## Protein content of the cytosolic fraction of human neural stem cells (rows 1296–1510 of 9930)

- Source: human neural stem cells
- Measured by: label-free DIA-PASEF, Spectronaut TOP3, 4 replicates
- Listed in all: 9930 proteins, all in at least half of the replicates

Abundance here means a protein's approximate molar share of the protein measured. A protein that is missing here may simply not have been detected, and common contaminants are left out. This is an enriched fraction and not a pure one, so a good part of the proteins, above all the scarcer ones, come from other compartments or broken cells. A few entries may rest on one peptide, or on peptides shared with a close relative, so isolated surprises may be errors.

Rank	Symbol	Protein name	Abundance (%)	Annotated in
1296	CDC73	Parafibromin	0.016	nucleus
1297	AGK	Acylglycerol kinase, mitochondrial	0.016	mitochondrion
1298	SNX12	Sorting nexin-12	0.016	membrane
1299	PDLIM1	PDZ and LIM domain protein 1	0.016	cytoplasm and cytoskeleton
1300	LUC7L3	Luc7-like protein 3	0.016	nucleus
1301	UBE2L3	Ubiquitin-conjugating enzyme E2 L3	0.016	nucleus and cytoplasm
1302	SPCS3	Signal peptidase complex subunit 3	0.016	endoplasmic reticulum
1303	DTYMK	Thymidylate kinase	0.016	
1304	BLVRA	Biliverdin reductase A	0.016	cytoplasm and cytosol
1305	UBE2S	Ubiquitin-conjugating enzyme E2 S	0.016	
1306	PSMD5	26S proteasome non-ATPase regulatory subunit 5	0.016	
1307	COPS7B	COP9 signalosome complex subunit 7b	0.016	cytoplasm and nucleus
1308	NOSIP	Nitric oxide synthase-interacting protein	0.016	cytoplasm and nucleus
1309	ATL2	Atlastin-2	0.016	endoplasmic reticulum
1310	UBR4	E3 ubiquitin-protein ligase UBR4	0.016	cytoplasm and cytoskeleton
1311	QTRT1	Queuine tRNA-ribosyltransferase catalytic subunit 1	0.016	cytoplasm and mitochondrion
1312	MEST	Mesoderm-specific transcript homolog protein	0.016	endoplasmic reticulum
1313	NARS2	Asparaginyl-tRNA synthetase	0.016	mitochondrion
1314	RNPEPL1	Aminopeptidase RNPEPL1	0.016	
1315	MYO1B	Unconventional myosin-Ib	0.016	
1316	RUFY2	RUN and FYVE domain-containing protein 2	0.016	nucleus
1317	UBFD1	Ubiquitin domain-containing protein UBFD1	0.016	
1318	MYL6	Myosin light polypeptide 6	0.016	
1319	NUDCD1	NudC domain-containing protein 1	0.016	cytoplasm and nucleus
1320	DHFR	Dihydrofolate reductase	0.016	mitochondrion and cytoplasm
1321	TBL1XR1	F-box-like/WD repeat-containing protein TBL1XR1	0.016	nucleus
1322	COPS8	COP9 signalosome complex subunit 8	0.016	cytoplasm and nucleus
1323	OAT	Ornithine aminotransferase, mitochondrial	0.016	mitochondrion
1324	POLD2	DNA polymerase delta subunit 2	0.016	nucleus
1325	LAMTOR1	Ragulator complex protein LAMTOR1	0.016	lysosome and late endosome membrane
1326	FBXO22	F-box only protein 22	0.016	cytoplasm and nucleus
1327	MEPCE	7SK snRNA methylphosphate capping enzyme	0.016	nucleus
1328	EXOSC2	Exosome complex component RRP4	0.016	cytoplasm and nucleus
1329	MRPL45	Large ribosomal subunit protein mL45	0.016	mitochondrion
1330	TNKS1BP1	182 kDa tankyrase-1-binding protein	0.016	nucleus and cytoplasm
1331	SART1	U4/U6.U5 tri-snRNP-associated protein 1	0.016	nucleus
1332	NCBP1	Nuclear cap-binding protein subunit 1	0.016	nucleus and cytoplasm
1333	OSBPL8	Oxysterol-binding protein-related protein 8	0.016	endoplasmic reticulum and nucleus
1334	TMPO	Lamina-associated polypeptide 2, isoform alpha	0.016	nucleus and chromosome
1335	PPP1R7	Protein phosphatase 1 regulatory subunit 7	0.016	nucleus
1336	IWS1	Protein IWS1 homolog	0.016	nucleus
1337	POLD3	DNA polymerase delta subunit 3	0.016	cytoplasm and nucleus
1338	SGPL1	Sphingosine-1-phosphate lyase 1	0.016	endoplasmic reticulum
1339	KNOP1	Lysine-rich nucleolar protein 1	0.016	nucleus and nucleolus
1340	AFDN	Afadin	0.016	cell junction and adherens junction
1341	LRATD2	Protein LRATD2	0.016	
1342	AIP	AH receptor-interacting protein	0.016	cytoplasm
1343	WDHD1	WD repeat and HMG-box DNA-binding protein 1	0.016	nucleus and nucleoplasm
1344	AP3D1	AP-3 complex subunit delta-1	0.016	cytoplasm and Golgi
1345	NPLOC4	Nuclear protein localization protein 4 homolog	0.016	cytoplasm and cytosol
1346	NAA10	N-alpha-acetyltransferase 10	0.016	cytoplasm and nucleus
1347	CSTF3	Cleavage stimulation factor subunit 3	0.016	nucleus
1348	UFC1	Ubiquitin-fold modifier-conjugating enzyme 1	0.016	
1349	ZFR	Zinc finger RNA-binding protein	0.016	nucleus and cytoplasm
1350	NUP88	Nuclear pore complex protein Nup88	0.016	nucleus and nuclear pore complex
1351	NRDC	Nardilysin	0.016	mitochondrion and cell projection
1352	EXOC4	Exocyst complex component 4	0.016	midbody and midbody ring
1353	FANCI	Fanconi anemia group I protein	0.016	nucleus and cytoplasm
1354	OCIAD1	OCIA domain-containing protein 1	0.016	endosome
1355	KPNA4	Importin subunit alpha-3	0.016	cytoplasm and nucleus
1356	BPHL	Serine hydrolase BPHL	0.016	mitochondrion
1357	ILKAP	Integrin-linked kinase-associated serine/threonine phosphatase 2C	0.016	cytoplasm
1358	SDAD1	Protein SDA1 homolog	0.016	nucleus and nucleolus
1359	NVL	Nuclear valosin-containing protein-like	0.016	nucleus and nucleoplasm
1360	NT5DC1	5'-nucleotidase domain-containing protein 1	0.016	
1361	QPRT	Nicotinate-nucleotide pyrophosphorylase [carboxylating]	0.016	
1362	SEPTIN3	Neuronal-specific septin-3	0.016	cytoplasm and cytoskeleton
1363	CDC5L	Cell division cycle 5-like protein	0.016	nucleus and cytoplasm
1364	CWC27	Spliceosome-associated protein CWC27 homolog	0.016	nucleus
1365	TLE3	Transducin-like enhancer protein 3	0.016	nucleus
1366	STAT1	Signal transducer and activator of transcription 1-alpha/beta	0.016	cytoplasm and nucleus
1367	CLPP	ATP-dependent Clp protease proteolytic subunit, mitochondrial	0.016	mitochondrion
1368	MAGOHB	Protein mago nashi homolog 2	0.016	nucleus
1369	CBR3	Carbonyl reductase [NADPH] 3	0.016	cytoplasm
1370	GLB1	Beta-galactosidase	0.016	lysosome and cytoplasm
1371	PRPF4	U4/U6 small nuclear ribonucleoprotein Prp4	0.016	nucleus
1372	MCMBP	Mini-chromosome maintenance complex-binding protein	0.015	nucleus
1373	CPNE1	Copine-1	0.015	nucleus and cytoplasm
1374	SNX2	Sorting nexin-2	0.015	early endosome membrane and cell projection
1375	DAP3	Small ribosomal subunit protein mS29	0.015	mitochondrion
1376	CISD2	CDGSH iron-sulfur domain-containing protein 2	0.015	endoplasmic reticulum and mitochondrion
1377	PAPOLA	Poly(A) polymerase alpha	0.015	cytoplasm and nucleus
1378	C11orf98	Uncharacterized protein C11orf98	0.015	
1379	SPCS2	Signal peptidase complex subunit 2	0.015	endoplasmic reticulum
1380	OSBP	Oxysterol-binding protein 1	0.015	cytoplasm and cytosol
1381	NNT	NAD(P) transhydrogenase, mitochondrial	0.015	mitochondrion
1382	WDR12	Ribosome biogenesis protein WDR12	0.015	nucleus and nucleolus
1383	UBXN7	UBX domain-containing protein 7	0.015	nucleus
1384	CLPX	ATP-dependent clpX-like chaperone, mitochondrial	0.015	mitochondrion
1385	NCBP2	Nuclear cap-binding protein subunit 2	0.015	nucleus and cytoplasm
1386	CTNNA2	Catenin alpha-2	0.015	cell membrane and cytoplasm
1387	MVD	Diphosphomevalonate decarboxylase	0.015	cytoplasm
1388	DNM2	Dynamin-2	0.015	cytoplasm and cytoskeleton
1389	NAA15	N-alpha-acetyltransferase 15, NatA auxiliary subunit	0.015	cytoplasm and nucleus
1390	CTNNBL1	Beta-catenin-like protein 1	0.015	nucleus and cytoplasm
1391	NUP214	Nuclear pore complex protein Nup214	0.015	nucleus and nuclear pore complex
1392	HSPA13	Heat shock 70 kDa protein 13	0.015	microsome and endoplasmic reticulum
1393	TXNDC12	Thioredoxin domain-containing protein 12	0.015	endoplasmic reticulum
1394	ADD3	Gamma-adducin	0.015	cytoplasm and cytoskeleton
1395	MRPL47	Large ribosomal subunit protein uL29m	0.015	mitochondrion
1396	NHLRC2	NHL repeat-containing protein 2	0.015	cytoplasm and cytosol
1397	ASCC3	Activating signal cointegrator 1 complex subunit 3	0.015	nucleus and cytoplasm
1398	BCLAF1	Bcl-2-associated transcription factor 1	0.015	cytoplasm and nucleus
1399	VPS29	Vacuolar protein sorting-associated protein 29	0.015	cytoplasm and membrane
1400	NCAPG	Condensin complex subunit 3	0.015	nucleus and cytoplasm
1401	SUPT16H	FACT complex subunit SPT16	0.015	nucleus and chromosome
1402	TRAPPC4	Trafficking protein particle complex subunit 4	0.015	postsynaptic cell membrane and Golgi
1403	CSNK2A2	Casein kinase II subunit alpha'	0.015	nucleus and cytoplasm
1404	MDN1	Midasin	0.015	nucleus and nucleolus
1405	PRIM2	DNA primase large subunit	0.015	
1406	ARL6IP5	PRA1 family protein 3	0.015	endoplasmic reticulum and cell membrane
1407	TM9SF3	Transmembrane 9 superfamily member 3	0.015	membrane
1408	ACO1	Cytoplasmic aconitate hydratase	0.015	cytoplasm and cytosol
1409	CLINT1	Clathrin interactor 1	0.015	cytoplasm and perinuclear region
1410	SDCBP	Syntenin-1	0.015	cell junction and focal adhesion
1411	ERLIN1	Erlin-1	0.015	endoplasmic reticulum
1412	TOMM70	Mitochondrial import receptor subunit TOM70	0.015	mitochondrion
1413	GPHN	Gephyrin	0.015	postsynaptic cell membrane and cell membrane
1414	TMEM258	Dolichyl-diphosphooligosaccharide--protein glycosyltransferase subunit TMEM258	0.015	membrane and endoplasmic reticulum
1415	MCCC2	Methylcrotonoyl-CoA carboxylase beta chain, mitochondrial	0.015	mitochondrion
1416	MAPK3	Mitogen-activated protein kinase 3	0.015	cytoplasm and nucleus
1417	GOT1	Aspartate aminotransferase, cytoplasmic	0.015	cytoplasm
1418	SEC61B	Protein transport protein Sec61 subunit beta	0.015	endoplasmic reticulum
1419	CEP43	Centrosomal protein 43	0.015	cytoplasm and cytoskeleton
1420	HPF1	Histone PARylation factor 1	0.015	chromosome and nucleus
1421	ASPH	Aspartyl/asparaginyl beta-hydroxylase	0.015	endoplasmic reticulum and sarcoplasmic reticulum membrane
1422	DHCR7	7-dehydrocholesterol reductase	0.015	endoplasmic reticulum
1423	CRKL	Crk-like protein	0.015	
1424	TFG	Protein TFG	0.015	endoplasmic reticulum
1425	COL6A3	Collagen alpha-3(VI) chain	0.015	secreted and extracellular space
1426	NDUFA10	NADH dehydrogenase [ubiquinone] 1 alpha subcomplex subunit 10, mitochondrial	0.015	mitochondrion
1427	DR1	Protein Dr1	0.015	nucleus
1428	ACAA2	3-ketoacyl-CoA thiolase, mitochondrial	0.015	mitochondrion
1429	EXOC8	Exocyst complex component 8	0.015	cytoplasm and perinuclear region
1430	BACC1	BPTF-associated chromatin complex component 1	0.015	nucleus
1431	CPSF2	Cleavage and polyadenylation specificity factor subunit 2	0.015	nucleus
1432	AS3MT	Arsenite methyltransferase	0.015	cytoplasm and cytosol
1433	PPP4R3A	Serine/threonine-protein phosphatase 4 regulatory subunit 3A	0.015	cytoplasm and cytoskeleton
1434	PTPA	Serine/threonine-protein phosphatase 2A activator	0.015	cytoplasm and nucleus
1435	RPRD1A	Regulation of nuclear pre-mRNA domain-containing protein 1A	0.015	nucleus
1436	NUP107	Nuclear pore complex protein Nup107	0.015	nucleus and nuclear pore complex
1437	SEC23IP	SEC23-interacting protein	0.015	cytoplasmic vesicle and copii-coated vesicle membrane
1438	NT5DC2	5'-nucleotidase domain-containing protein 2	0.015	cytoplasm
1439	EXOSC10	Exosome complex component 10	0.015	cytoplasm and nucleus
1440	TMED2	Transmembrane emp24 domain-containing protein 2	0.015	cytoplasmic vesicle membrane and cytoplasmic vesicle
1441	ACSL3	Fatty acid CoA ligase Acsl3	0.015	mitochondrion and peroxisome
1442	PLOD1	Procollagen-lysine,2-oxoglutarate 5-dioxygenase 1	0.015	rough endoplasmic reticulum membrane
1443	DESI2	Deubiquitinase DESI2	0.015	cytoplasm
1444	PNPT1	Polyribonucleotide nucleotidyltransferase 1, mitochondrial	0.014	cytoplasm and mitochondrion
1445	TM9SF2	Transmembrane 9 superfamily member 2	0.014	endosome membrane and Golgi
1446	SLC25A4	ADP/ATP translocase 1	0.014	mitochondrion and membrane
1447	HGS	Hepatocyte growth factor-regulated tyrosine kinase substrate	0.014	cytoplasm and early endosome membrane
1448	DNAJC19	Mitochondrial import inner membrane translocase subunit TIM14	0.014	mitochondrion
1449	PREP	Prolyl endopeptidase	0.014	cytoplasm
1450	ATP6V1B2	V-type proton ATPase subunit B, brain isoform	0.014	apical cell membrane and melanosome
1451	COPG1	Coatomer subunit gamma-1	0.014	cytoplasm and Golgi
1452	RPS6KB1	Ribosomal protein S6 kinase beta-1	0.014	synapse and synaptosome
1453	NFX1	Transcriptional repressor NF-X1	0.014	nucleus
1454	RPAP3	RNA polymerase II-associated protein 3	0.014	
1455	PFKP	ATP-dependent 6-phosphofructokinase, platelet type	0.014	cytoplasm
1456	DSP	Desmoplakin	0.014	cell junction and desmosome
1457	SUPT5H	Transcription elongation factor SPT5	0.014	nucleus
1458	IRGQ	Immunity-related GTPase family Q protein	0.014	lysosome and cytoplasmic vesicle
1459	LAMP2	Lysosome-associated membrane glycoprotein 2	0.014	lysosome and endosome membrane
1460	RNF20	E3 ubiquitin-protein ligase BRE1A	0.014	nucleus
1461	PCLO	Protein piccolo	0.014	presynaptic active zone
1462	IREB2	Iron-responsive element-binding protein 2	0.014	cytoplasm
1463	NIT2	Omega-amidase NIT2	0.014	cytoplasm
1464	TTYH3	Protein tweety homolog 3	0.014	cell membrane
1465	VPS25	Vacuolar protein-sorting-associated protein 25	0.014	cytoplasm and endosome membrane
1466	DPP3	Dipeptidyl peptidase 3	0.014	cytoplasm and cytosol
1467	MSI2	RNA-binding protein Musashi homolog 2	0.014	cytoplasm
1468	DLGAP4	Disks large-associated protein 4	0.014	membrane
1469	CYP51A1	Lanosterol 14-alpha demethylase	0.014	endoplasmic reticulum and microsome membrane
1470	GAA	Lysosomal alpha-glucosidase	0.014	lysosome
1471	RPL36AL	Ribosomal protein eL42-like	0.014	cytoplasm
1472	MAVS	Mitochondrial antiviral-signaling protein	0.014	mitochondrion and peroxisome
1473	CLNS1A	Methylosome subunit pICln	0.014	cytoplasm and cytosol
1474	ZW10	Centromere/kinetochore protein zw10 homolog	0.014	cytoplasm and endoplasmic reticulum
1475	DCXR	L-xylulose reductase	0.014	membrane
1476	VPS13A	Intermembrane lipid transfer protein VPS13A	0.014	mitochondrion and endoplasmic reticulum
1477	PITPNB	Phosphatidylinositol transfer protein beta isoform	0.014	Golgi and endoplasmic reticulum
1478	PCYOX1	Prenylcysteine oxidase 1	0.014	lysosome
1479	MANBA	Beta-mannosidase	0.014	lysosome
1480	TBL2	Transducin beta-like protein 2	0.014	
1481	MRPL19	Large ribosomal subunit protein bL19m	0.014	mitochondrion
1482	SAMM50	Sorting and assembly machinery component 50 homolog	0.014	mitochondrion and cytoplasm
1483	NHSL3	NHS-like protein 3	0.014	
1484	SRSF11	Serine/arginine-rich splicing factor 11	0.014	nucleus
1485	GIT1	ARF GTPase-activating protein GIT1	0.014	cytoplasm and synapse
1486	ATG4B	Cysteine protease ATG4B	0.014	cytoplasm and cytosol
1487	WBP11	WW domain-binding protein 11	0.014	nucleus and cytoplasm
1488	LIG1	DNA ligase 1	0.014	nucleus
1489	DPM1	Dolichol-phosphate mannosyltransferase subunit 1	0.014	endoplasmic reticulum
1490	SORD	Sorbitol dehydrogenase	0.014	mitochondrion and cell projection
1491	TBCE	Tubulin-specific chaperone E	0.014	cytoplasm and cytoskeleton
1492	DNAAF5	Dynein axonemal assembly factor 5	0.014	cytoplasm and dynein axonemal particle
1493	CPVL	Probable serine carboxypeptidase CPVL	0.014	
1494	YIPF5	Protein YIPF5	0.014	endoplasmic reticulum and Golgi
1495	USP11	Ubiquitin carboxyl-terminal hydrolase 11	0.014	nucleus and cytoplasm
1496	IVD	Isovaleryl-CoA dehydrogenase, mitochondrial	0.014	mitochondrion
1497	YKT6	Synaptobrevin homolog YKT6	0.014	cytoplasm and cytosol
1498	GTF3C3	General transcription factor 3C polypeptide 3	0.014	nucleus
1499	RSU1	Ras suppressor protein 1	0.014	
1500	ASMTL	Probable bifunctional dTTP/UTP pyrophosphatase/methyltransferase protein	0.014	
1501	CD2BP2	CD2 antigen cytoplasmic tail-binding protein 2	0.014	cytoplasm and nucleus
1502	MRPS18B	Small ribosomal subunit protein mS40	0.014	mitochondrion
1503	PLBD2	Putative phospholipase B-like 2	0.014	lysosome
1504	PAF1	RNA polymerase II-associated factor 1 homolog	0.014	nucleus
1505	GSK3B	Glycogen synthase kinase-3 beta	0.014	cytoplasm and nucleus
1506	STRN4	Striatin-4	0.014	cytoplasm
1507	PTPRF	Receptor-type tyrosine-protein phosphatase F	0.014	membrane
1508	UFL1	E3 UFM1-protein ligase 1	0.014	endoplasmic reticulum and cytoplasm
1509	PAWR	PRKC apoptosis WT1 regulator protein	0.014	cytoplasm and nucleus
1510	KIF5C	Kinesin heavy chain isoform 5C	0.014	cytoplasm and cytoskeleton